# Proteome of wild-type mouse bone marrow pre-CFU-E erythroid progenitors (rows 1–276 of 4428)

Pre-colony-forming unit-erythroid (preCFU-E) progenitors were sorted by flow cytometry from mouse bone marrow as lineage-negative, Sca-1-negative, c-kit-positive, CD41-negative, Fc-gamma receptor-negative, CD150-positive and CD105-positive cells. They are early erythroid-committed cells that arise downstream of the bipotent megakaryocyte/erythroid progenitor. Whole-cell lysates were analysed by label-free mass spectrometry.

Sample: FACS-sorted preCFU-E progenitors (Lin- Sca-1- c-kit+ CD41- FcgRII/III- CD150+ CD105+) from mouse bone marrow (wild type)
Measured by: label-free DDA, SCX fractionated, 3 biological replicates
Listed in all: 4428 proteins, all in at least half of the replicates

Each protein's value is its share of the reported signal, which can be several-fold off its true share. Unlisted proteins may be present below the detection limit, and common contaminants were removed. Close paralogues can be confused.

| Rank | Gene name | Protein name | Share (%) | Detected in |
| --- | --- | --- | --- | --- |
| 1 | Hspa8 | Heat shock cognate 71 kDa protein | 1.8 | 3/3 |
| 2 | Actb | Actin, cytoplasmic 1 | 1.8 | 3/3 |
| 3 | H4c1 | Histone H4 | 1.7 | 3/3 |
| 4 | Hsp90ab1 | Heat shock protein HSP 90-beta | 1.7 | 3/3 |
| 5 | Ca1 | Carbonic anhydrase 1 | 1.5 | 3/3 |
| 6 | Ppia | Peptidyl-prolyl cis-trans isomerase A | 1.4 | 3/3 |
| 7 | Ncl | Nucleolin | 1.1 | 3/3 |
| 8 | Eef1a1 | Elongation factor 1-alpha 1 | 1.1 | 3/3 |
| 9 | Tuba1b | Tubulin alpha-1B chain | 0.98 | 3/3 |
| 10 | Hist1h2bp/H2bc12/H2bc4/… | Histone H2B type 1-P | 0.76 | 3/3 |
| 11 | Eef2 | Elongation factor 2 | 0.75 | 3/3 |
| 12 | Hsp90aa1 | Heat shock protein HSP 90-alpha | 0.7 | 3/3 |
| 13 | H2ac12/H2aj/H2ac15/… | Histone H2A type 1-H | 0.64 | 3/3 |
| 14 | Gapdh | Glyceraldehyde-3-phosphate dehydrogenase | 0.64 | 3/3 |
| 15 | Tubb4b | Tubulin beta-4B chain | 0.61 | 3/3 |
| 16 | Tkt | Transketolase | 0.57 | 3/3 |
| 17 | Ptma | Prothymosin alpha | 0.54 | 3/3 |
| 18 | H1-5 | Histone H1.5 | 0.5 | 3/3 |
| 19 | Pfn1 | Profilin-1 | 0.5 | 3/3 |
| 20 | Npm1 | Nucleophosmin | 0.48 | 3/3 |
| 21 | Rplp2 | Large ribosomal subunit protein P2 | 0.48 | 3/3 |
| 22 | Atp5f1b | ATP synthase F(1) complex catalytic subunit beta, mitochondrial | 0.47 | 3/3 |
| 23 | Cfl1 | Cofilin-1 | 0.46 | 3/3 |
| 24 | Ca2 | Carbonic anhydrase 2 | 0.45 | 3/3 |
| 25 | Hspd1 | 60 kDa heat shock protein, mitochondrial | 0.45 | 3/3 |
| 26 | Ldha | L-lactate dehydrogenase A chain | 0.45 | 3/3 |
| 27 | Hnrnpu | Heterogeneous nuclear ribonucleoprotein U | 0.43 | 3/3 |
| 28 | H1-2 | Histone H1.2 | 0.41 | 3/3 |
| 29 | Prdx6 | Peroxiredoxin-6 | 0.41 | 3/3 |
| 30 | Tln1 | Talin-1 | 0.41 | 3/3 |
| 31 | Rpsa | Small ribosomal subunit protein uS2 | 0.41 | 3/3 |
| 32 | Mdh2 | Malate dehydrogenase, mitochondrial | 0.39 | 3/3 |
| 33 | Rps27a/Uba52/Ubb/… | Ubiquitin-ribosomal protein eS31 fusion protein | 0.39 | 3/3 |
| 34 | Rplp1 | Large ribosomal subunit protein P1 | 0.38 | 3/3 |
| 35 | Hnrnpk | Heterogeneous nuclear ribonucleoprotein K | 0.38 | 3/3 |
| 36 | Rps3a | Small ribosomal subunit protein eS1 | 0.37 | 3/3 |
| 37 | Slc25a5 | ADP/ATP translocase 2 | 0.37 | 3/3 |
| 38 | Rplp0 | Large ribosomal subunit protein uL10 | 0.36 | 3/3 |
| 39 | Myh9 | Myosin-9 | 0.36 | 3/3 |
| 40 | Ywhaz | 14-3-3 protein zeta/delta | 0.36 | 3/3 |
| 41 | H3c2 | Histone H3.2 | 0.36 | 3/3 |
| 42 | Eif4a1 | Eukaryotic initiation factor 4A-I | 0.36 | 3/3 |
| 43 | Eno1 | Alpha-enolase | 0.35 | 3/3 |
| 44 | Tubb5 | Tubulin beta-5 chain | 0.35 | 3/3 |
| 45 | H1-4 | Histone H1.4 | 0.34 | 3/3 |
| 46 | Tpi1 | Triosephosphate isomerase | 0.34 | 3/3 |
| 47 | Rps2 | Small ribosomal subunit protein uS5 | 0.33 | 3/3 |
| 48 | H2ax | Histone H2AX | 0.33 | 3/3 |
| 49 | Rpl7a | Large ribosomal subunit protein eL8 | 0.33 | 3/3 |
| 50 | Rack1 | Small ribosomal subunit protein RACK1 | 0.32 | 3/3 |
| 51 | Eif5a | Eukaryotic translation initiation factor 5A-1 | 0.32 | 3/3 |
| 52 | Rps3 | Small ribosomal subunit protein uS3 | 0.32 | 3/3 |
| 53 | Rps16 | Small ribosomal subunit protein uS9 | 0.32 | 3/3 |
| 54 | Atp5f1a | ATP synthase F(1) complex subunit alpha, mitochondrial | 0.32 | 3/3 |
| 55 | Cct2 | T-complex protein 1 subunit beta | 0.31 | 3/3 |
| 56 | H1-1 | Histone H1.1 | 0.3 | 3/3 |
| 57 | Pa2g4 | Proliferation-associated protein 2G4 | 0.29 | 3/3 |
| 58 | Lmnb1 | Lamin-B1 | 0.29 | 3/3 |
| 59 | Rpl7 | Large ribosomal subunit protein uL30 | 0.28 | 3/3 |
| 60 | Ran/Rasl2-9 | GTP-binding nuclear protein Ran | 0.28 | 3/3 |
| 61 | Rpl6 | Large ribosomal subunit protein eL6 | 0.28 | 3/3 |
| 62 | Hnrnpa2b1 | Heterogeneous nuclear ribonucleoproteins A2/B1 | 0.28 | 3/3 |
| 63 | Pabpc1 | Polyadenylate-binding protein 1 | 0.27 | 3/3 |
| 64 | Rpl3 | Large ribosomal subunit protein uL3 | 0.27 | 3/3 |
| 65 | Rps7 | Small ribosomal subunit protein eS7 | 0.27 | 3/3 |
| 66 | Mthfd1 | C-1-tetrahydrofolate synthase, cytoplasmic | 0.26 | 3/3 |
| 67 | Aldh2 | Aldehyde dehydrogenase, mitochondrial | 0.26 | 3/3 |
| 68 | Rps4x | Small ribosomal subunit protein eS4 | 0.25 | 3/3 |
| 69 | Prdx1 | Peroxiredoxin-1 | 0.25 | 3/3 |
| 70 | Hnrnpm | Heterogeneous nuclear ribonucleoprotein M | 0.25 | 3/3 |
| 71 | Rpl18 | Large ribosomal subunit protein eL18 | 0.25 | 3/3 |
| 72 | Trim28 | Transcription intermediary factor 1-beta | 0.25 | 3/3 |
| 73 | Rps5 | Small ribosomal subunit protein uS7 | 0.25 | 3/3 |
| 74 | Vcp | Transitional endoplasmic reticulum ATPase | 0.25 | 3/3 |
| 75 | Flna | Filamin-A | 0.25 | 3/3 |
| 76 | Hspe1 | 10 kDa heat shock protein, mitochondrial | 0.24 | 3/3 |
| 77 | Pcbp1 | Poly(rC)-binding protein 1 | 0.24 | 3/3 |
| 78 | Ywhae | 14-3-3 protein epsilon | 0.24 | 3/3 |
| 79 | Rps12 | Small ribosomal subunit protein eS12 | 0.24 | 3/3 |
| 80 | Ddx39b | Spliceosome RNA helicase Ddx39b | 0.23 | 3/3 |
| 81 | Cct5 | T-complex protein 1 subunit epsilon | 0.23 | 3/3 |
| 82 | Hnrnpl | Heterogeneous nuclear ribonucleoprotein L | 0.23 | 3/3 |
| 83 | Rpl4 | Large ribosomal subunit protein uL4 | 0.23 | 3/3 |
| 84 | Cct4 | T-complex protein 1 subunit delta | 0.23 | 3/3 |
| 85 | Hnrnpd | Heterogeneous nuclear ribonucleoprotein D0 | 0.22 | 3/3 |
| 86 | Cct3 | T-complex protein 1 subunit gamma | 0.22 | 3/3 |
| 87 | Ddx5 | Probable ATP-dependent RNA helicase DDX5 | 0.22 | 3/3 |
| 88 | Ptbp1 | Polypyrimidine tract-binding protein 1 | 0.22 | 3/3 |
| 89 | Uba1 | Ubiquitin-like modifier-activating enzyme 1 | 0.22 | 3/3 |
| 90 | Atic | Bifunctional purine biosynthesis protein ATIC | 0.21 | 3/3 |
| 91 | Nme2 | Nucleoside diphosphate kinase B | 0.21 | 3/3 |
| 92 | Pgk1 | Phosphoglycerate kinase 1 | 0.21 | 3/3 |
| 93 | Hnrnpa3 | Heterogeneous nuclear ribonucleoprotein A3 | 0.21 | 3/3 |
| 94 | Rps18 | Small ribosomal subunit protein uS13 | 0.21 | 3/3 |
| 95 | Rpl30 | Large ribosomal subunit protein eL30 | 0.21 | 3/3 |
| 96 | Ahsa1 | Activator of 90 kDa heat shock protein ATPase homolog 1 | 0.2 | 3/3 |
| 97 | Tagln2 | Transgelin-2 | 0.2 | 3/3 |
| 98 | Cct6a | T-complex protein 1 subunit zeta | 0.2 | 3/3 |
| 99 | Rpl14 | Large ribosomal subunit protein eL14 | 0.2 | 3/3 |
| 100 | Clic1 | Chloride intracellular channel protein 1 | 0.2 | 3/3 |
| 101 | Ddx21 | Nucleolar RNA helicase 2 | 0.2 | 3/3 |
| 102 | Hnrnpa1 | Heterogeneous nuclear ribonucleoprotein A1 | 0.2 | 3/3 |
| 103 | Pcna | Proliferating cell nuclear antigen | 0.2 | 3/3 |
| 104 | Tcp1 | T-complex protein 1 subunit alpha | 0.2 | 3/3 |
| 105 | Rpl17 | Large ribosomal subunit protein uL22 | 0.2 | 3/3 |
| 106 | Stip1 | Stress-induced-phosphoprotein 1 | 0.19 | 3/3 |
| 107 | Hnrnpf | Heterogeneous nuclear ribonucleoprotein F | 0.19 | 3/3 |
| 108 | Rcc2 | Protein RCC2 | 0.19 | 3/3 |
| 109 | Hspa9 | Stress-70 protein, mitochondrial | 0.19 | 3/3 |
| 110 | Aldoa | Fructose-bisphosphate aldolase A | 0.19 | 3/3 |
| 111 | Pdia3 | Protein disulfide-isomerase A3 | 0.19 | 3/3 |
| 112 | Atp5if1 | ATPase inhibitor, mitochondrial | 0.19 | 3/3 |
| 113 | Rps8 | Small ribosomal subunit protein eS8 | 0.18 | 3/3 |
| 114 | Rpl5 | Large ribosomal subunit protein uL18 | 0.18 | 3/3 |
| 115 | Rps19 | Small ribosomal subunit protein eS19 | 0.18 | 3/3 |
| 116 | Hdgf | Hepatoma-derived growth factor | 0.18 | 3/3 |
| 117 | Hnrnpab | Heterogeneous nuclear ribonucleoprotein A/B | 0.18 | 3/3 |
| 118 | Calr | Calreticulin | 0.18 | 3/3 |
| 119 | Rps6 | Small ribosomal subunit protein eS6 | 0.17 | 3/3 |
| 120 | Cltc | Clathrin heavy chain 1 | 0.17 | 3/3 |
| 121 | Cct8 | T-complex protein 1 subunit theta | 0.17 | 3/3 |
| 122 | Hmgb1 | High mobility group protein B1 | 0.17 | 3/3 |
| 123 | Arhgdib | Rho GDP-dissociation inhibitor 2 | 0.17 | 3/3 |
| 124 | Sod1 | Superoxide dismutase [Cu-Zn] | 0.16 | 3/3 |
| 125 | Rpl23a | Large ribosomal subunit protein uL23 | 0.16 | 3/3 |
| 126 | Hspa4 | Heat shock 70 kDa protein 4 | 0.16 | 3/3 |
| 127 | Vim | Vimentin | 0.16 | 3/3 |
| 128 | Rpl12 | Large ribosomal subunit protein uL11 | 0.16 | 3/3 |
| 129 | Hnrnpc | Heterogeneous nuclear ribonucleoproteins C1/C2 | 0.16 | 3/3 |
| 130 | Eef1g | Elongation factor 1-gamma | 0.16 | 3/3 |
| 131 | Syncrip | Heterogeneous nuclear ribonucleoprotein Q | 0.16 | 3/3 |
| 132 | Sfpq | Splicing factor, proline- and glutamine-rich | 0.16 | 3/3 |
| 133 | Rpl31 | Large ribosomal subunit protein eL31 | 0.16 | 3/3 |
| 134 | Hmgb2 | High mobility group protein B2 | 0.16 | 3/3 |
| 135 | Anp32a | Acidic leucine-rich nuclear phosphoprotein 32 family member A | 0.15 | 3/3 |
| 136 | Rpl27a | Large ribosomal subunit protein uL15 | 0.15 | 3/3 |
| 137 | Mybbp1a | Myb-binding protein 1A | 0.15 | 3/3 |
| 138 | Pebp1 | Phosphatidylethanolamine-binding protein 1 | 0.15 | 3/3 |
| 139 | Mcm3 | DNA replication licensing factor MCM3 | 0.15 | 3/3 |
| 140 | Rps9 | Small ribosomal subunit protein uS4 | 0.15 | 3/3 |
| 141 | Cbx3 | Chromobox protein homolog 3 | 0.15 | 3/3 |
| 142 | Rpl11 | Large ribosomal subunit protein uL5 | 0.15 | 3/3 |
| 143 | Rps14 | Small ribosomal subunit protein uS11 | 0.15 | 3/3 |
| 144 | Rps25 | Small ribosomal subunit protein eS25 | 0.15 | 3/3 |
| 145 | Fkbp4 | Peptidyl-prolyl cis-trans isomerase FKBP4 | 0.14 | 3/3 |
| 146 | Hspa5 | Endoplasmic reticulum chaperone BiP | 0.14 | 3/3 |
| 147 | Naca | Nascent polypeptide-associated complex subunit alpha, muscle-specific form | 0.14 | 3/3 |
| 148 | Eef1d | Elongation factor 1-delta | 0.14 | 3/3 |
| 149 | Macroh2a1 | Core histone macro-H2A.1 | 0.14 | 3/3 |
| 150 | Ssb | Lupus La protein homolog | 0.14 | 3/3 |
| 151 | Gart | Trifunctional purine biosynthetic protein adenosine-3 | 0.14 | 3/3 |
| 152 | Rpl15 | Large ribosomal subunit protein eL15 | 0.14 | 3/3 |
| 153 | Khsrp | Far upstream element-binding protein 2 | 0.14 | 3/3 |
| 154 | Gdi2 | Rab GDP dissociation inhibitor beta | 0.14 | 3/3 |
| 155 | Taldo1 | Transaldolase | 0.13 | 3/3 |
| 156 | Mdh1 | Malate dehydrogenase, cytoplasmic | 0.13 | 3/3 |
| 157 | Stmn1 | Stathmin | 0.13 | 3/3 |
| 158 | Eprs1 | Bifunctional glutamate/proline--tRNA ligase | 0.13 | 3/3 |
| 159 | Park7 | Parkinson disease protein 7 homolog | 0.13 | 3/3 |
| 160 | Eef1b | Elongation factor 1-beta | 0.13 | 3/3 |
| 161 | Msn | Moesin | 0.13 | 3/3 |
| 162 | Rpl22 | Large ribosomal subunit protein eL22 | 0.13 | 3/3 |
| 163 | Tardbp | TAR DNA-binding protein 43 | 0.13 | 3/3 |
| 164 | Ybx1 | Y-box-binding protein 1 | 0.13 | 3/3 |
| 165 | Aco2 | Aconitate hydratase, mitochondrial | 0.13 | 3/3 |
| 166 | Rps17 | Small ribosomal subunit protein eS17 | 0.12 | 3/3 |
| 167 | Mcm5 | DNA replication licensing factor MCM5 | 0.12 | 3/3 |
| 168 | Rpl13 | Large ribosomal subunit protein eL13 | 0.12 | 3/3 |
| 169 | Rps10 | Small ribosomal subunit protein eS10 | 0.12 | 3/3 |
| 170 | Rps26 | Small ribosomal subunit protein eS26 | 0.12 | 3/3 |
| 171 | Rps13 | Small ribosomal subunit protein uS15 | 0.12 | 3/3 |
| 172 | Cad | Multifunctional protein CAD | 0.12 | 3/3 |
| 173 | Mki67 | Proliferation marker protein Ki-67 | 0.12 | 3/3 |
| 174 | Mcm6 | DNA replication licensing factor MCM6 | 0.12 | 3/3 |
| 175 | Hsp90b1 | Endoplasmin | 0.12 | 3/3 |
| 176 | Nop56 | Nucleolar protein 56 | 0.12 | 3/3 |
| 177 | Rpl10a | Large ribosomal subunit protein uL1 | 0.12 | 3/3 |
| 178 | P4hb | Protein disulfide-isomerase | 0.12 | 3/3 |
| 179 | Rps20 | Small ribosomal subunit protein uS10 | 0.11 | 3/3 |
| 180 | Ahcy | Adenosylhomocysteinase | 0.11 | 3/3 |
| 181 | Acta1 | Actin, alpha skeletal muscle | 0.11 | 3/3 |
| 182 | Rps21 | Small ribosomal subunit protein eS21 | 0.11 | 3/3 |
| 183 | Psma7 | Proteasome subunit alpha type-7 | 0.11 | 3/3 |
| 184 | Prpf19 | Pre-mRNA-processing factor 19 | 0.11 | 3/3 |
| 185 | Pnp | Purine nucleoside phosphorylase | 0.11 | 3/3 |
| 186 | Rps11 | Small ribosomal subunit protein uS17 | 0.11 | 3/3 |
| 187 | Arhgdia | Rho GDP-dissociation inhibitor 1 | 0.11 | 3/3 |
| 188 | Cct7 | T-complex protein 1 subunit eta | 0.11 | 3/3 |
| 189 | Ces2g | Carboxylic ester hydrolase | 0.11 | 3/3 |
| 190 | Ppid | Peptidyl-prolyl cis-trans isomerase D | 0.11 | 3/3 |
| 191 | Hnrnpa0 | Heterogeneous nuclear ribonucleoprotein A0 | 0.11 | 3/3 |
| 192 | Vars1 | Valine--tRNA ligase | 0.11 | 3/3 |
| 193 | Rpl23 | Large ribosomal subunit protein uL14 | 0.11 | 3/3 |
| 194 | Rpl8 | Large ribosomal subunit protein uL2 | 0.11 | 3/3 |
| 195 | Myl6 | Myosin light polypeptide 6 | 0.1 | 3/3 |
| 196 | Hsph1 | Heat shock protein 105 kDa | 0.1 | 3/3 |
| 197 | Fasn | Fatty acid synthase | 0.1 | 3/3 |
| 198 | Tpm3 | Tropomyosin alpha-3 chain | 0.1 | 3/3 |
| 199 | Top2a | DNA topoisomerase 2-alpha | 0.1 | 3/3 |
| 200 | Gpi | Glucose-6-phosphate isomerase | 0.1 | 3/3 |
| 201 | Nap1l1 | Nucleosome assembly protein 1-like 1 | 0.1 | 3/3 |
| 202 | Kpnb1 | Importin subunit beta-1 | 0.1 | 3/3 |
| 203 | Dhx9 | ATP-dependent RNA helicase A | 0.1 | 3/3 |
| 204 | Fermt3 | Fermitin family homolog 3 | 0.099 | 3/3 |
| 205 | Idh2 | Isocitrate dehydrogenase [NADP], mitochondrial | 0.099 | 3/3 |
| 206 | Ptges3 | Prostaglandin E synthase 3 | 0.098 | 3/3 |
| 207 | Phgdh | D-3-phosphoglycerate dehydrogenase | 0.098 | 3/3 |
| 208 | Rpl26 | Large ribosomal subunit protein uL24 | 0.096 | 3/3 |
| 209 | Mcm2 | DNA replication licensing factor MCM2 | 0.095 | 3/3 |
| 210 | Nop58 | Nucleolar protein 58 | 0.094 | 3/3 |
| 211 | Got2 | Aspartate aminotransferase, mitochondrial | 0.094 | 3/3 |
| 212 | Ywhaq | 14-3-3 protein theta | 0.094 | 3/3 |
| 213 | Prdx2 | Peroxiredoxin-2 | 0.093 | 3/3 |
| 214 | Cnbp | CCHC-type zinc finger nucleic acid binding protein | 0.093 | 3/3 |
| 215 | Rpl24 | Large ribosomal subunit protein eL24 | 0.093 | 3/3 |
| 216 | Rpl19 | Large ribosomal subunit protein eL19 | 0.092 | 3/3 |
| 217 | Pcbp2 | Poly(rC)-binding protein 2 | 0.091 | 3/3 |
| 218 | H1-3 | Histone H1.3 | 0.091 | 2/3 |
| 219 | Rpl21 | Large ribosomal subunit protein eL21 | 0.091 | 3/3 |
| 220 | Hadha | Trifunctional enzyme subunit alpha, mitochondrial | 0.091 | 3/3 |
| 221 | Paics | Bifunctional phosphoribosylaminoimidazole carboxylase/phosphoribosylaminoimidazole succinocarboxamide synthetase | 0.09 | 3/3 |
| 222 | Snd1 | Staphylococcal nuclease domain-containing protein 1 | 0.09 | 3/3 |
| 223 | Hp1bp3 | Heterochromatin protein 1-binding protein 3 | 0.09 | 3/3 |
| 224 | Serbp1 | SERPINE1 mRNA-binding protein 1 | 0.089 | 3/3 |
| 225 | Actn4 | Alpha-actinin-4 | 0.089 | 3/3 |
| 226 | Lrpprc | Leucine-rich PPR motif-containing protein, mitochondrial | 0.089 | 3/3 |
| 227 | Actg1 | Actin, cytoplasmic 2 | 0.089 | 2/3 |
| 228 | Rpl9 | Large ribosomal subunit protein uL6 | 0.088 | 3/3 |
| 229 | Mcm7 | DNA replication licensing factor MCM7 | 0.088 | 3/3 |
| 230 | Dnmt1 | DNA (cytosine-5)-methyltransferase 1 | 0.088 | 3/3 |
| 231 | Rpl27 | Large ribosomal subunit protein eL27 | 0.087 | 3/3 |
| 232 | Parp1 | Poly [ADP-ribose] polymerase 1 | 0.086 | 3/3 |
| 233 | Ywhab | 14-3-3 protein beta/alpha | 0.086 | 3/3 |
| 234 | Tmpo | Lamina-associated polypeptide 2, isoforms alpha/zeta | 0.085 | 3/3 |
| 235 | Canx | Calnexin | 0.085 | 3/3 |
| 236 | Fbl | rRNA 2'-O-methyltransferase fibrillarin | 0.085 | 3/3 |
| 237 | Rps23 | Small ribosomal subunit protein uS12 | 0.085 | 3/3 |
| 238 | Ruvbl2 | RuvB-like 2 | 0.084 | 3/3 |
| 239 | U2af2 | Splicing factor U2AF 65 kDa subunit | 0.084 | 3/3 |
| 240 | Acadl | Long-chain specific acyl-CoA dehydrogenase, mitochondrial | 0.083 | 3/3 |
| 241 | Ywhag | 14-3-3 protein gamma | 0.083 | 3/3 |
| 242 | Dars1 | Aspartate--tRNA ligase, cytoplasmic | 0.082 | 3/3 |
| 243 | Etfa | Electron transfer flavoprotein subunit alpha, mitochondrial | 0.082 | 3/3 |
| 244 | Ipo5 | Importin-5 | 0.082 | 3/3 |
| 245 | Casp3 | Caspase-3 | 0.082 | 3/3 |
| 246 | Phb2 | Prohibitin-2 | 0.081 | 3/3 |
| 247 | Sdha | Succinate dehydrogenase [ubiquinone] flavoprotein subunit, mitochondrial | 0.081 | 3/3 |
| 248 | Rrm1 | Ribonucleoside-diphosphate reductase large subunit | 0.081 | 3/3 |
| 249 | Prpf8 | Pre-mRNA-processing-splicing factor 8 | 0.081 | 3/3 |
| 250 | Set | Protein SET | 0.08 | 3/3 |
| 251 | Ranbp2 | E3 SUMO-protein ligase RanBP2 | 0.08 | 3/3 |
| 252 | Eif3a | Eukaryotic translation initiation factor 3 subunit A | 0.079 | 3/3 |
| 253 | Psme1 | Proteasome activator complex subunit 1 | 0.079 | 3/3 |
| 254 | Snrnp200 | U5 small nuclear ribonucleoprotein 200 kDa helicase | 0.078 | 3/3 |
| 255 | Dync1h1 | Cytoplasmic dynein 1 heavy chain 1 | 0.077 | 3/3 |
| 256 | Shmt2 | Serine hydroxymethyltransferase, mitochondrial | 0.077 | 3/3 |
| 257 | Mcm4 | DNA replication licensing factor MCM4 | 0.077 | 3/3 |
| 258 | G3bp1 | Ras GTPase-activating protein-binding protein 1 | 0.077 | 3/3 |
| 259 | Rpl10/Rpl10l | Large ribosomal subunit protein uL16 | 0.076 | 3/3 |
| 260 | Uqcrc2 | Cytochrome b-c1 complex subunit 2, mitochondrial | 0.076 | 3/3 |
| 261 | Rpn1 | Dolichyl-diphosphooligosaccharide--protein glycosyltransferase subunit 1 | 0.076 | 3/3 |
| 262 | Lgals9 | Galectin-9 | 0.075 | 3/3 |
| 263 | Cse1l | Exportin-2 | 0.075 | 3/3 |
| 264 | Ass1 | Argininosuccinate synthase | 0.075 | 3/3 |
| 265 | Chd4 | Chromodomain-helicase-DNA-binding protein 4 | 0.075 | 3/3 |
| 266 | Erh | Enhancer of rudimentary homolog | 0.075 | 3/3 |
| 267 | Tpr | Nucleoprotein TPR | 0.074 | 3/3 |
| 268 | Ppp2r1a | Serine/threonine-protein phosphatase 2A 65 kDa regulatory subunit A alpha isoform | 0.074 | 3/3 |
| 269 | Rpl13a | Large ribosomal subunit protein uL13 | 0.074 | 3/3 |
| 270 | Ruvbl1 | RuvB-like 1 | 0.074 | 3/3 |
| 271 | Capzb | F-actin-capping protein subunit beta | 0.074 | 3/3 |
| 272 | Mthfd1l | Monofunctional C1-tetrahydrofolate synthase, mitochondrial | 0.074 | 3/3 |
| 273 | Ddx3x/D1Pas1 | ATP-dependent RNA helicase DDX3X | 0.073 | 3/3 |
| 274 | Vdac1 | Non-selective voltage-gated ion channel VDAC1 | 0.073 | 3/3 |
| 275 | Txnl1 | Thioredoxin-like protein 1 | 0.072 | 3/3 |
| 276 | Ranbp1 | Ran-specific GTPase-activating protein | 0.072 | 3/3 |

Carbonic anhydrases 1 and 2, both typical of the erythroid lineage, rank among the most abundant proteins. Ribosomal proteins and translation factors are also prominent, in line with the high protein synthesis of developing red cell precursors.